**Vta1 (Vacuolar protein sorting-associated protein VTA1-like) in Cricetulus griseus**

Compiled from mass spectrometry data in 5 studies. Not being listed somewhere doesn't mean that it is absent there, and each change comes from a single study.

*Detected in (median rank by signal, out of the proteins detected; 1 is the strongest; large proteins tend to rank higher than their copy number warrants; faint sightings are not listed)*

- CHO cells  no. 560 of 1200 (1 study)
- CHO-K1 cells  no. 1200 of 3700 (4 studies, 350 to 1400)
- CHO-K1GS cells  no. 2500 of 4700 (1 study)